**Pex11b, Peroxisomal biogenesis factor 11 beta in Rattus norvegicus**

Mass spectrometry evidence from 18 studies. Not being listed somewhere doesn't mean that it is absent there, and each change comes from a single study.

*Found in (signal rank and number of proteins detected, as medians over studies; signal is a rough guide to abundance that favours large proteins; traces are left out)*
  cultured neuronal cells [rank 1700 of 6300 (1 study)]
  glomerulus [rank 2600 of 6200 (1 study)]
  R28 cells [rank 2200 of 4200 (1 study)]
  frontal cortex [rank 3000 of 6700 (1 study)]
  kidney tubules [rank 2900 of 5900 (1 study)]
  heart [rank 3200 of 6700 (1 study)]
  liver [rank 3000 of 4600 (3 studies, 2200 to 4600)]
  cortical neurons [rank 3200 of 4700 (1 study)]
  hippocampus [rank 3500 of 5200 (4 studies, 2600 to 4700)]
  spinal cord [rank 4000 of 6700 (2 studies, 3400 to 4600)]
  INS-1E cells [rank 5600 of 10000 (1 study)]

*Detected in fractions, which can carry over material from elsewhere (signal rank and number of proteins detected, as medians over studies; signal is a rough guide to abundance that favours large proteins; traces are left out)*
  L6 myoblasts, membranes [rank 1500 of 6200 (1 study)]

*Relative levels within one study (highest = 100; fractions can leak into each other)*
  fractions of INS-1E cells: membranes 100, whole 35, nucleus 15

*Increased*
  angiotumoroid (tumor cells plus microvascular fragments) vs tumor cell spheroid [angiotumoroids of primary rat breast tumor cells co-cultured with adipose-derived microvascular fragments in low-attachment culture vs spheroids of primary rat breast tumor cells grown in low-attachment culture]: 1.6x (n=4)
  angiotumoroid (tumor cells plus microvascular fragments) vs microvascular fragment spheroid [angiotumoroids of primary rat breast tumor cells co-cultured with adipose-derived microvascular fragments in low-attachment culture vs spheroids of rat adipose-derived microvascular fragments grown in low-attachment culture]: 1.6x (n=4)
  7-day myotubes vs undifferentiated myoblasts [membrane-enriched fraction of rat L6 myoblast cell line differentiated into myotubes]: 1.7x (n=3)

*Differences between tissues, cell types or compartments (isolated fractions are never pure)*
  membrane fraction vs total lysate [Rattus norvegicus INS-1E cells]: 2.3x higher (n=3)